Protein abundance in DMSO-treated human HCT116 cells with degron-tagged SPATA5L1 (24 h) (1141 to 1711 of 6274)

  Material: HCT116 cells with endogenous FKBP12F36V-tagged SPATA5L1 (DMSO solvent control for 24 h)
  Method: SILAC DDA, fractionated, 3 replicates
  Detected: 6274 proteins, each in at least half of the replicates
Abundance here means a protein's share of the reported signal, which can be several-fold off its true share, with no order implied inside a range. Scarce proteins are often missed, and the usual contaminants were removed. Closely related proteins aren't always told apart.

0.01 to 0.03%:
Gene	Protein name
A0A6Q8PHK0	
ABCD3	ATP-binding cassette sub-family D member 3
ABHD11	sn-1-specific diacylglycerol lipase ABHD11
ABHD14B	Putative protein-lysine deacylase ABHD14B
ABI1	Abl interactor 1
ACAA1	3-ketoacyl-CoA thiolase, peroxisomal
ACACA	Acetyl-CoA carboxylase 1
ACAD9	Complex I assembly factor ACAD9, mitochondrial
ACADM	Medium-chain specific acyl-CoA dehydrogenase, mitochondrial
ACOT9	Acyl-coenzyme A thioesterase 9, mitochondrial
ACSF3	Malonate--CoA ligase ACSF3, mitochondrial
ACTL6A	Actin-like protein 6A
ACTR2	Actin-related protein 2
ADK	Adenosine kinase
ADPRS	ADP-ribosylhydrolase ARH3
ADRM1	Proteasomal ubiquitin receptor ADRM1
AGFG1	Arf-GAP domain and FG repeat-containing protein 1
AHCTF1	Protein ELYS
AIP	AH receptor-interacting protein
AK4	Adenylate kinase 4, mitochondrial
AKAP8L	A-kinase anchor protein 8-like
ALCAM	CD166 antigen
ALDH3A2	Aldehyde dehydrogenase family 3 member A2
ALDOC	Fructose-bisphosphate aldolase C
ANKHD1	Ankyrin repeat and KH domain-containing protein 1
AP1B1	AP-1 complex subunit beta-1
AP1G1	AP-1 complex subunit gamma-1
AP2A2	AP-2 complex subunit alpha-2
AP3B1	AP-3 complex subunit beta-1
ARF4	ADP-ribosylation factor 4
ARFGAP2	ADP-ribosylation factor GTPase-activating protein 2
ARHGAP1	Rho GTPase-activating protein 1
ARHGEF1	Rho guanine nucleotide exchange factor 1
ARHGEF7	Rho guanine nucleotide exchange factor 7
ARID1A	AT-rich interactive domain-containing protein 1A
ARID2	AT-rich interactive domain-containing protein 2
ARL3	ADP-ribosylation factor-like protein 3
ASMTL	Probable bifunctional dTTP/UTP pyrophosphatase/methyltransferase protein
ATAD3B	ATPase family AAA domain-containing protein 3B
ATP5F1C	ATP synthase F(1) complex subunit gamma, mitochondrial
ATP5F1D	ATP synthase F(1) complex subunit delta, mitochondrial
ATP5PB	ATP synthase peripheral stalk subunit b, mitochondrial
ATP5PF	ATP synthase peripheral stalk subunit F6, mitochondrial
ATP6V1B2	V-type proton ATPase subunit B, brain isoform
ATP6V1C1	V-type proton ATPase subunit C 1
ATP6V1E1	V-type proton ATPase subunit E 1
BCAS2	Pre-mRNA-splicing factor SPF27
BCCIP	BRCA2 and CDKN1A-interacting protein
BCL2L13	Bcl-2-like protein 13
BCL2L2-PABPN1	Bcl-2-like protein 2
BMS1	Ribosome biogenesis protein BMS1 homolog
BOLA2	BolA-like protein 2
BPNT1	3'(2'),5'-bisphosphate nucleotidase 1
BRD2	Bromodomain-containing protein 2
BRIX1	Ribosome biogenesis protein BRX1 homolog
C11orf98	Uncharacterized protein C11orf98
CAB39	Calcium-binding protein 39
CAPZA2	F-actin-capping protein subunit alpha-2
CARM1	Histone-arginine methyltransferase CARM1
CAT	Catalase
CBX5	Chromobox protein homolog 5
CCDC51	Mitochondrial potassium channel
CCDC86	Coiled-coil domain-containing protein 86
CDC73	Parafibromin
CDCP1	CUB domain-containing protein 1
CDK1	Cyclin-dependent kinase 1
CEBPZ	CCAAT/enhancer-binding protein zeta
CHMP5	Charged multivesicular body protein 5
CHTF18	Chromosome transmission fidelity protein 18 homolog
CIAO2B	Cytosolic iron-sulfur assembly component 2B
CIAPIN1	Anamorsin
CIRBP	Cold-inducible RNA-binding protein
CLIP1	CAP-Gly domain-containing linker protein 1
CLPP	ATP-dependent Clp protease proteolytic subunit, mitochondrial
CLTB	Clathrin light chain B
CNN3	Calponin-3
CNPY2	Protein canopy homolog 2
COA7	Cytochrome c oxidase assembly factor 7
COPS3	COP9 signalosome complex subunit 3
COPS8	COP9 signalosome complex subunit 8
CORO1B	Coronin-1B
COX6C	Cytochrome c oxidase subunit 6C
CPT1A	Carnitine O-palmitoyltransferase 1, liver isoform
CRIP1	Cysteine-rich protein 1
CRK	Adapter molecule crk
CSNK2A2	Casein kinase II subunit alpha'
CSTF2T	Cleavage stimulation factor subunit 2 tau variant
CTNNBL1	Beta-catenin-like protein 1
CTPS1	CTP synthase 1
CUL4B	Cullin-4B
CUTA	Protein CutA
CYCS	Cytochrome c
CYRIB	CYFIP-related Rac1 interactor B
DAD1	Dolichyl-diphosphooligosaccharide--protein glycosyltransferase subunit DAD1
DAP3	Small ribosomal subunit protein mS29
DBI	Acyl-CoA-binding protein
DBNL	Drebrin-like protein
DCP1A	mRNA-decapping enzyme 1A
DCPS	m7GpppX diphosphatase
DCXR	L-xylulose reductase
DDAH1	N(G),N(G)-dimethylarginine dimethylaminohydrolase 1
DDX23	Probable ATP-dependent RNA helicase DDX23
DDX27	Probable ATP-dependent RNA helicase DDX27
DDX39A	ATP-dependent RNA helicase DDX39A
DDX56	Probable ATP-dependent RNA helicase DDX56
DECR1	2,4-dienoyl-CoA reductase [(3E)-enoyl-CoA-producing], mitochondrial
DHFR	Dihydrofolate reductase
DHX8	ATP-dependent RNA helicase DHX8
DLG1	Disks large homolog 1
DNAAF5	Dynein axonemal assembly factor 5
DNAJA3	DnaJ homolog subfamily A member 3, mitochondrial
DNAJC1	DnaJ homolog subfamily C member 1
DNPEP	Aspartyl aminopeptidase
DNPH1	5-hydroxymethyl-dUMP N-hydrolase
DNTTIP2	Deoxynucleotidyltransferase terminal-interacting protein 2
DPP7	Dipeptidyl peptidase 2
DPYSL3	Dihydropyrimidinase-related protein 3
DYNC1I2	Cytoplasmic dynein 1 intermediate chain 2
DYNC1LI1	Cytoplasmic dynein 1 light intermediate chain 1
DYNLL2	Dynein light chain 2, cytoplasmic
ECH1	Delta(3,5)-Delta(2,4)-dienoyl-CoA isomerase, mitochondrial
EDC3	Enhancer of mRNA-decapping protein 3
EEA1	Early endosome antigen 1
EGFR	Epidermal growth factor receptor
EIF1	Eukaryotic translation initiation factor 1
EIF2AK2	Interferon-induced, double-stranded RNA-activated protein kinase
EIF3J	Eukaryotic translation initiation factor 3 subunit J
EIF3K	Eukaryotic translation initiation factor 3 subunit K
EIF3M	Eukaryotic translation initiation factor 3 subunit M
EIF4A2	Eukaryotic initiation factor 4A-II
EIF4E	Eukaryotic translation initiation factor 4E
EIF4EBP1	Eukaryotic translation initiation factor 4E-binding protein 1
EIF6	Eukaryotic translation initiation factor 6
EMG1	Ribosomal RNA small subunit methyltransferase NEP1
EML4	Echinoderm microtubule-associated protein-like 4
ENAH	Protein enabled homolog
ENOPH1	Enolase-phosphatase E1
ENSA	Alpha-endosulfine
EPHX1	Epoxide hydrolase 1
EPS15L1	Epidermal growth factor receptor substrate 15-like 1
ERO1A	ERO1-like protein alpha
ESF1	ESF1 homolog
ESRP1	Epithelial splicing regulatory protein 1
ESYT2	Extended synaptotagmin-2
ETHE1	Persulfide dioxygenase ETHE1, mitochondrial
EVPL	Envoplakin
EXOSC4	Exosome complex component RRP41
EXOSC7	Exosome complex component RRP42
FAHD1	Oxaloacetate tautomerase FAHD1, mitochondrial
FAM120A	Constitutive coactivator of PPAR-gamma-like protein 1
FAM136A	Protein FAM136A
FAM162A	Protein FAM162A
FAM50A	Protein FAM50A
FAM98B	Protein FAM98B
FBLN1	Fibulin-1
FECH	Ferrochelatase, mitochondrial
FHL2	Four and a half LIM domains protein 2
FKBP2	Peptidyl-prolyl cis-trans isomerase FKBP2
FLII	Protein flightless-1 homolog
FOXK1	Forkhead box protein K1
FXR1	RNA-binding protein FXR1
GALE	UDP-glucose 4-epimerase
GALK1	Galactokinase
GAR1	H/ACA ribonucleoprotein complex subunit 1
GATAD2B	Transcriptional repressor p66-beta
GBF1	Golgi-specific brefeldin A-resistance guanine nucleotide exchange factor 1
GFM1	Elongation factor G, mitochondrial
GFUS	GDP-L-fucose synthase
GIGYF2	GRB10-interacting GYF protein 2
GLRX3	Glutaredoxin-3
GLRX5	Glutaredoxin-related protein 5, mitochondrial
GLS	Glutaminase kidney isoform, mitochondrial
GMFB	Glia maturation factor beta
GMPR2	GMP reductase 2
GNAI2	Guanine nucleotide-binding protein G(i) subunit alpha-2
GNB1	Guanine nucleotide-binding protein G(I)/G(S)/G(T) subunit beta-1
GNG5	Guanine nucleotide-binding protein G(I)/G(S)/G(O) subunit gamma-5
GNL1	Guanine nucleotide-binding protein-like 1
GOLGA3	Golgin subfamily A member 3
GPD2	Glycerol-3-phosphate dehydrogenase, mitochondrial
GPHN	Gephyrin
GPKOW	G-patch domain and KOW motifs-containing protein
GRWD1	Glutamate-rich WD repeat-containing protein 1
GSTK1	Glutathione S-transferase kappa 1
GTF2F1	General transcription factor IIF subunit 1
GTF2F2	General transcription factor IIF subunit 2
H1-10	Histone H1.10
H2AX	Histone H2AX
HADH	Hydroxyacyl-coenzyme A dehydrogenase, mitochondrial
HAT1	Histone acetyltransferase type B catalytic subunit
HDGFL2	Hepatoma-derived growth factor-related protein 2
HEBP2	Heme-binding protein 2
HECTD1	E3 ubiquitin-protein ligase HECTD1
HEXB	Beta-hexosaminidase subunit beta
HGS	Hepatocyte growth factor-regulated tyrosine kinase substrate
HIP1R	Huntingtin-interacting protein 1-related protein
HLA-A	HLA class I histocompatibility antigen, A alpha chain
HLA-B	HLA class I histocompatibility antigen, B alpha chain
HLA-C	HLA class I histocompatibility antigen, C alpha chain
HMBS	Porphobilinogen deaminase
HMGN1	Non-histone chromosomal protein HMG-14
HNRNPH2	Heterogeneous nuclear ribonucleoprotein H2
HPCAL1/HPCA	Hippocalcin-like protein 1
HSD17B12	Very-long-chain 3-oxoacyl-CoA reductase
HSDL2	Hydroxysteroid dehydrogenase-like protein 2
HSPA4L	Heat shock 70 kDa protein 4L
HYPK	Huntingtin-interacting protein K
IDI1	Isopentenyl-diphosphate Delta-isomerase 1
ILK	Scaffold protein ILK
IPO9	Importin-9
ISOC1	Isochorismatase domain-containing protein 1
ITGA2	Integrin alpha-2
ITGA6	Integrin alpha-6
ITPA	Inosine triphosphate pyrophosphatase
KDM1A	Lysine-specific histone demethylase 1A
KDM3B	Lysine-specific demethylase 3B
KGD4	Alpha-ketoglutarate dehydrogenase component 4
KIF4A	Chromosome-associated kinesin KIF4A
KLC3	Kinesin light chain 3
KPNA4	Importin subunit alpha-3
KRI1	Protein KRI1 homolog
LACTB2	Endoribonuclease LACTB2
LARP4B	La-related protein 4B
LEMD3	Inner nuclear membrane protein Man1
LIN7C	Protein lin-7 homolog C
LMAN1	Protein ERGIC-53
LPP	Lipoma-preferred partner
LRPAP1	Alpha-2-macroglobulin receptor-associated protein
LRRFIP1	Leucine-rich repeat flightless-interacting protein 1
LSM2	U6 snRNA-associated Sm-like protein LSm2
LSM4	U6 snRNA-associated Sm-like protein LSm4
LSM8	U6 snRNA-associated Sm-like protein LSm8
LSR	Lipolysis-stimulated lipoprotein receptor
LUC7L3	Luc7-like protein 3
MACF1	Microtubule actin crosslinking factor 1
MACROH2A2	Core histone macro-H2A.2
MAGOHB	Protein mago nashi homolog 2
MANF	Mesencephalic astrocyte-derived neurotrophic factor
MAOB	Amine oxidase [flavin-containing] B
MAP1S	Microtubule-associated protein 1S
MAP2K1	Dual specificity mitogen-activated protein kinase kinase 1
MAP4K4	Mitogen-activated protein kinase kinase kinase kinase 4
MAPK1	Mitogen-activated protein kinase 1
MAT2B	Methionine adenosyltransferase 2 subunit beta
MAVS	Mitochondrial antiviral-signaling protein
MCAT	Malonyl-CoA-acyl carrier protein transacylase, mitochondrial
MDC1	Mediator of DNA damage checkpoint protein 1
MDN1	Midasin
ME2	NAD-dependent malic enzyme, mitochondrial
MGME1	Mitochondrial genome maintenance exonuclease 1
MLEC	Malectin
MMS19	MMS19 nucleotide excision repair protein homolog
MOGS	Mannosyl-oligosaccharide glucosidase
MOV10	Helicase MOV-10
MRPL1	Large ribosomal subunit protein uL1m
MRPL15	Large ribosomal subunit protein uL15m
MRPL38	Large ribosomal subunit protein mL38
MRPL39	Large ribosomal subunit protein mL39
MRPL49	Large ribosomal subunit protein mL49
MRPS23	Small ribosomal subunit protein mS23
MRPS31	Small ribosomal subunit protein mS31
MRPS34	Small ribosomal subunit protein mS34
MRPS35	Small ribosomal subunit protein mS35
MRPS6	Small ribosomal subunit protein bS6m
MRPS7	Small ribosomal subunit protein uS7m
MRRF	Ribosome-recycling factor, mitochondrial
MRTO4	mRNA turnover protein 4 homolog
MSH2	DNA mismatch repair protein Msh2
MSI2	RNA-binding protein Musashi homolog 2
MTA1	Metastasis-associated protein MTA1
MTCH2	Mitochondrial carrier homolog 2
MVD	Diphosphomevalonate decarboxylase
MYCBP	c-Myc-binding protein
MYO18A	Unconventional myosin-XVIIIa
MYO1B	Unconventional myosin-Ib
MYO6	Unconventional myosin-VI
NAXE	NAD(P)H-hydrate epimerase
NCBP1	Nuclear cap-binding protein subunit 1
NCOA5	Nuclear receptor coactivator 5
NDUFA10	NADH dehydrogenase [ubiquinone] 1 alpha subcomplex subunit 10, mitochondrial
NDUFA13	NADH dehydrogenase [ubiquinone] 1 alpha subcomplex subunit 13
NDUFA4	Cytochrome c oxidase subunit NDUFA4
NDUFA5	NADH dehydrogenase [ubiquinone] 1 alpha subcomplex subunit 5
NDUFA9	NADH dehydrogenase [ubiquinone] 1 alpha subcomplex subunit 9, mitochondrial
NDUFB4	NADH dehydrogenase [ubiquinone] 1 beta subcomplex subunit 4
NDUFV1	NADH dehydrogenase [ubiquinone] flavoprotein 1, mitochondrial
NEDD8	Ubiquitin-like protein NEDD8
NELFA	Negative elongation factor A
NELFB	Negative elongation factor B
NELFCD	Negative elongation factor C/D
NENF	Neudesin
NMT1	Glycylpeptide N-tetradecanoyltransferase 1
NOB1	RNA-binding protein NOB1
NOC2L	Nucleolar complex protein 2 homolog
NOC4L	Nucleolar complex protein 4 homolog
NOL6	Nucleolar protein 6
NOMO2/NOMO3	BOS complex subunit NOMO2
NOP14	Nucleolar protein 14
NOP16	Nucleolar protein 16
NOSIP	Nitric oxide synthase-interacting protein
NRDC	Nardilysin
NT5DC1	5'-nucleotidase domain-containing protein 1
NTMT1	N-terminal Xaa-Pro-Lys N-methyltransferase 1
NUBP2	Cytosolic Fe-S cluster assembly factor NUBP2
NUCB2	Nucleobindin-2
NUFIP2	FMR1-interacting protein NUFIP2
NUP153	Nuclear pore complex protein Nup153
NUP210	Nuclear pore membrane glycoprotein 210
NUP214	Nuclear pore complex protein Nup214
NUP35	Nucleoporin NUP35
NUP50	Nuclear pore complex protein Nup50
NUP62	Nuclear pore glycoprotein p62
NXN	Nucleoredoxin
OGDH	2-oxoglutarate dehydrogenase complex component E1
OPA1	Dynamin-like GTPase OPA1, mitochondrial
OXCT1	Succinyl-CoA:3-ketoacid coenzyme A transferase 1, mitochondrial
OXSR1	Serine/threonine-protein kinase OSR1
P4HA1	Prolyl 4-hydroxylase subunit alpha-1
PABPN1	Polyadenylate-binding protein 2
PACSIN3	Protein kinase C and casein kinase substrate in neurons protein 3
PAF1	RNA polymerase II-associated factor 1 homolog
PAPSS1	Bifunctional 3'-phosphoadenosine 5'-phosphosulfate synthase 1
PDAP1	28 kDa heat- and acid-stable phosphoprotein
PDCD10	Programmed cell death protein 10
PDCD6	Programmed cell death protein 6
PDE12	2',5'-phosphodiesterase 12
PDLIM1	PDZ and LIM domain protein 1
PDLIM7	PDZ and LIM domain protein 7
PDXDC1	Pyridoxal-dependent decarboxylase domain-containing protein 1
PELP1	Proline-, glutamic acid- and leucine-rich protein 1
PEPD	Xaa-Pro dipeptidase
PFDN1	Prefoldin subunit 1
PFDN4	Prefoldin subunit 4
PFDN6	Prefoldin subunit 6
PGAM5	Serine/threonine-protein phosphatase PGAM5, mitochondrial
PGM2	Phosphopentomutase
PGP	Glycerol-3-phosphate phosphatase
PGRMC1	Membrane-associated progesterone receptor component 1
PIN1	Peptidyl-prolyl cis-trans isomerase NIMA-interacting 1
PITPNA	Phosphatidylinositol transfer protein alpha isoform
PLPBP	Pyridoxal phosphate homeostasis protein
PLRG1	Pleiotropic regulator 1
PLXNB2	Plexin-B2
PNPO	Pyridoxine-5'-phosphate oxidase
PNPT1	Polyribonucleotide nucleotidyltransferase 1, mitochondrial
POLR1C	DNA-directed RNA polymerases I and III subunit RPAC1
POLR1G	DNA-directed RNA polymerase I subunit RPA34
POLR2A	DNA-directed RNA polymerase II subunit RPB1
POLR2E	DNA-directed RNA polymerases I, II, and III subunit RPABC1
POMP	Proteasome maturation protein
POP1	Ribonucleases P/MRP protein subunit POP1
PPA2	Inorganic pyrophosphatase 2, mitochondrial
PPIF	Peptidyl-prolyl cis-trans isomerase F, mitochondrial
PPP1CB	Serine/threonine-protein phosphatase PP1-beta catalytic subunit
PPP1R7	Protein phosphatase 1 regulatory subunit 7
PPP1R9B	Neurabin-2
PPP2CA	Serine/threonine-protein phosphatase 2A catalytic subunit alpha isoform
PPP2R2A	Serine/threonine-protein phosphatase 2A 55 kDa regulatory subunit B alpha isoform
PPP3CA	Protein phosphatase 3 catalytic subunit alpha
PPP6R3	Serine/threonine-protein phosphatase 6 regulatory subunit 3
PRMT1	Protein arginine N-methyltransferase 1
PRPF3	U4/U6 small nuclear ribonucleoprotein Prp3
PRPF31	U4/U6 small nuclear ribonucleoprotein Prp31
PRPF4	U4/U6 small nuclear ribonucleoprotein Prp4
PRPS2/PRPS1	Ribose-phosphate pyrophosphokinase 2
PSMB6	Proteasome subunit beta type-6
PSMB7	Proteasome subunit beta type-7
PSMD10	26S proteasome non-ATPase regulatory subunit 10
PSMD12	26S proteasome non-ATPase regulatory subunit 12
PSMD8	26S proteasome non-ATPase regulatory subunit 8
PSMD9	26S proteasome non-ATPase regulatory subunit 9
PTPN23	Tyrosine-protein phosphatase non-receptor type 23
PUM3	Pumilio homolog 3
PUS1	Pseudouridylate synthase 1 homolog
PWP2	Periodic tryptophan protein 2 homolog
QDPR	Dihydropteridine reductase
RAB14	Ras-related protein Rab-14
RAB6A	Ras-related protein Rab-6A
RAB8A	Ras-related protein Rab-8A
RAE1	mRNA export factor RAE1
RALA	Ras-related protein Ral-A
RANBP3	Ran-binding protein 3
RBM10	RNA-binding protein 10
RBM12B	RNA-binding protein 12B
RBM17	Splicing factor 45
RBM26	RNA-binding protein 26
RDH13	Retinol dehydrogenase 13
RDX	Radixin
RFC2	Replication factor C subunit 2
RFC5	Replication factor C subunit 5
RGS10	Regulator of G-protein signaling 10
RNF40	E3 ubiquitin-protein ligase BRE1B
RNMT	mRNA cap guanine-N(7) methyltransferase
RPA2	Replication protein A 32 kDa subunit
RPA3	Replication protein A 14 kDa subunit
RPF2	Ribosome production factor 2 homolog
RPL36A	Large ribosomal subunit protein eL42
RPRD1A	Regulation of nuclear pre-mRNA domain-containing protein 1A
RPS24	Small ribosomal subunit protein eS24
RPS27L	Ribosomal protein eS27-like
RPS29	Small ribosomal subunit protein uS14
RRAS	Ras-related protein R-Ras
RRM1	Ribonucleoside-diphosphate reductase large subunit
RRM2	Ribonucleoside-diphosphate reductase subunit M2
RTTN	Rotatin
S100A13	Protein S100-A13
SAMHD1	Deoxynucleoside triphosphate triphosphohydrolase SAMHD1
SAMM50	Sorting and assembly machinery component 50 homolog
SAP18	Histone deacetylase complex subunit SAP18
SAR1A	Small COPII coat GTPase SAR1A
SARS2	Serine--tRNA ligase, mitochondrial
SART3	Spliceosome associated factor 3, U4/U6 recycling protein
SBDS	Ribosome maturation protein SBDS
SCAMP1	Secretory carrier-associated membrane protein 1
SCLY	Selenocysteine lyase
SCO1	Protein SCO1 homolog, mitochondrial
SDF2L1	Stromal cell-derived factor 2-like protein 1
SDF4	45 kDa calcium-binding protein
SEC13	Protein SEC13 homolog
SEC23A	Protein transport protein Sec23A
SEC61B	Protein transport protein Sec61 subunit beta
SERPINB1	Leukocyte elastase inhibitor
SERPINB6	Serpin B6
SETD7	Histone-lysine N-methyltransferase SETD7
SF3B5	Splicing factor 3B subunit 5
SF3B6	Splicing factor 3B subunit 6
SGTA	Small glutamine-rich tetratricopeptide repeat-containing protein alpha
SH3BGRL3	SH3 domain-binding glutamic acid-rich-like protein 3
SH3BP1	SH3 domain-binding protein 1
SIN3A	Paired amphipathic helix protein Sin3a
SLC12A2	Solute carrier family 12 member 2
SLC16A3	Monocarboxylate transporter 4
SLC25A1	Tricarboxylate transport protein, mitochondrial
SLC25A24	Mitochondrial adenyl nucleotide antiporter SLC25A24
SLC25A6	ADP/ATP translocase 3
SMARCA4	SWI/SNF-related matrix-associated actin-dependent regulator of chromatin subfamily A member 4
SMARCC2	SWI/SNF complex subunit SMARCC2
SMARCD2	SWI/SNF-related matrix-associated actin-dependent regulator of chromatin subfamily D member 2
SMARCE1	SWI/SNF-related matrix-associated actin-dependent regulator of chromatin subfamily E member 1
SMC2	Structural maintenance of chromosomes protein 2
SMCHD1	Structural maintenance of chromosomes flexible hinge domain-containing protein 1
SMU1	WD40 repeat-containing protein SMU1
SNRNP40	U5 small nuclear ribonucleoprotein 40 kDa protein
SNRPB2	U2 small nuclear ribonucleoprotein B''
SNRPC	U1 small nuclear ribonucleoprotein C
SNX1	Sorting nexin-1
SNX12	Sorting nexin-12
SNX2	Sorting nexin-2
SNX3	Sorting nexin-3
SNX5	Sorting nexin-5
SOD2	Superoxide dismutase [Mn], mitochondrial
SQSTM1	Sequestosome-1
SRI	Sorcin
SRM	Spermidine synthase
SRP54	Signal recognition particle subunit SRP54
SRSF10	Serine/arginine-rich splicing factor 10
SRXN1	Sulfiredoxin-1
SSR1	Translocon-associated protein subunit alpha
STAT1	Signal transducer and activator of transcription 1-alpha/beta
STAU1	Double-stranded RNA-binding protein Staufen homolog 1
STK39	STE20/SPS1-related proline-alanine-rich protein kinase
STMN2	Stathmin-2
STT3A	Dolichyl-diphosphooligosaccharide--protein glycosyltransferase subunit STT3A
STUB1	E3 ubiquitin-protein ligase CHIP
STXBP2	Syntaxin-binding protein 2
SUCLG1	Succinate--CoA ligase [ADP/GDP-forming] subunit alpha, mitochondrial
SULT1A4/SULT1A3	Sulfotransferase 1A4
SUMO1	Small ubiquitin-related modifier 1
SUPT5H	Transcription elongation factor SPT5
SYMPK	Symplekin
TARDBP	TAR DNA-binding protein 43
TBL1XR1	F-box-like/WD repeat-containing protein TBL1XR1
TBL2	Transducin beta-like protein 2
TECR	Very-long-chain enoyl-CoA reductase
TERF2	Telomeric repeat-binding factor 2
TERF2IP	Telomeric repeat-binding factor 2-interacting protein 1
THUMPD1	THUMP domain-containing protein 1
TIMM50	Mitochondrial import inner membrane translocase subunit TIM50
TMA7/TMA7B	Translation machinery-associated protein 7
TMED9	Transmembrane emp24 domain-containing protein 9
TMEM33	Transmembrane protein 33
TMEM43	Transmembrane protein 43
TNKS1BP1	182 kDa tankyrase-1-binding protein
TOMM22	Mitochondrial import receptor subunit TOM22 homolog
TOMM5	Mitochondrial import receptor subunit TOM5 homolog
TOR1AIP1	Torsin-1A-interacting protein 1
TP53BP1	TP53-binding protein 1
TRA2A	Transformer-2 protein homolog alpha
TRIP6	Thyroid receptor-interacting protein 6
TRIR	Telomerase RNA component interacting RNase
TRUB1	Pseudouridylate synthase TRUB1
TSFM	Elongation factor Ts, mitochondrial
TSG101	Tumor susceptibility gene 101 protein
TSNAX	Translin-associated protein X
TSR1	Pre-rRNA-processing protein TSR1 homolog
TST	Thiosulfate sulfurtransferase
TTC1	Tetratricopeptide repeat protein 1
TUBA1C	Tubulin alpha-1C chain
TUBA4A	Tubulin alpha-4A chain
TUBB4A	Tubulin beta-4A chain
TUBG1/TUBG2	Tubulin gamma-1 chain
TWF1	Twinfilin-1
TXLNA	Alpha-taxilin
UBA2	SUMO-activating enzyme subunit 2
UBTF	Nucleolar transcription factor 1
UBXN7	UBX domain-containing protein 7
UCHL5	Ubiquitin carboxyl-terminal hydrolase isozyme L5
UFM1	Ubiquitin-fold modifier 1
UGGT1	UDP-glucose:glycoprotein glucosyltransferase 1
URB1	Nucleolar pre-ribosomal-associated protein 1
UROD	Uroporphyrinogen decarboxylase
USP11	Ubiquitin carboxyl-terminal hydrolase 11
USP39	Ubiquitin carboxyl-terminal hydrolase 39
UTP15	U3 small nucleolar RNA-associated protein 15 homolog
UTP18	U3 small nucleolar RNA-associated protein 18 homolog
UTP4	U3 small nucleolar RNA-associated protein 4 homolog
VAMP3	Vesicle-associated membrane protein 3
VBP1	Prefoldin subunit 3
VPS26A	Vacuolar protein sorting-associated protein 26A
VPS4A	Vacuolar protein sorting-associated protein 4A
VRK1	Serine/threonine-protein kinase VRK1
VTA1	Vacuolar protein sorting-associated protein VTA1 homolog
WDR12	Ribosome biogenesis protein WDR12
WDR43	WD repeat-containing protein 43
WDR46	WD repeat-containing protein 46
XPNPEP1	Xaa-Pro aminopeptidase 1
YARS2	Tyrosine--tRNA ligase, mitochondrial
YBX3	Y-box-binding protein 3
YME1L1	ATP-dependent zinc metalloprotease YME1L1
YTHDF2	YTH domain-containing family protein 2
ZC3H14	Zinc finger CCCH domain-containing protein 14
ZFR	Zinc finger RNA-binding protein
ZNF207	BUB3-interacting and GLEBS motif-containing protein ZNF207
ZNF622	Cytoplasmic 60S subunit biogenesis factor ZNF622

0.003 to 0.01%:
Gene	Protein
ACADSB	Short/branched chain specific acyl-CoA dehydrogenase, mitochondrial
COPS6	COP9 signalosome complex subunit 6
CPD	Carboxypeptidase D
CPSF1	Cleavage and polyadenylation specificity factor subunit 1
CPT2	Carnitine O-palmitoyltransferase 2, mitochondrial
CUL1	Cullin-1
DDX20	Probable ATP-dependent RNA helicase DDX20
DIABLO	Diablo IAP-binding mitochondrial protein
DRG1	Developmentally-regulated GTP-binding protein 1
ERLIN1	Erlin-1
EXOSC3	Exosome complex component RRP40
GCLC	Glutamate--cysteine ligase catalytic subunit
GNB2	Guanine nucleotide-binding protein G(I)/G(S)/G(T) subunit beta-2
HMGA2	High mobility group protein HMGI-C
HNRNPLL	Heterogeneous nuclear ribonucleoprotein L-like
MOB1A	MOB kinase activator 1A
MRPL44	Large ribosomal subunit protein mL44
MRPL50	Large ribosomal subunit protein mL50
MRPS25	Small ribosomal subunit protein mS25
MTOR	Serine/threonine-protein kinase mTOR
NCLN	BOS complex subunit NCLN
NUP58	Nucleoporin p58/p45
PAM16	Mitochondrial import inner membrane translocase subunit TIM16
PGRMC2	Membrane-associated progesterone receptor component 2
PPIL4	Peptidyl-prolyl cis-trans isomerase-like 4
PPP1R13L	RelA-associated inhibitor
RAB21	Ras-related protein Rab-21
RBM42	RNA-binding protein 42
RFC1	Replication factor C subunit 1
RPRD2	Regulation of nuclear pre-mRNA domain-containing protein 2
S100A16	Protein S100-A16
SEC22B	Vesicle-trafficking protein SEC22b
SPCS2	Signal peptidase complex subunit 2
TPP1	Tripeptidyl-peptidase 1
TRMT1	tRNA (guanine(26)-N(2))-dimethyltransferase
UTP6	U3 small nucleolar RNA-associated protein 6 homolog
WDR3	WD repeat-containing protein 3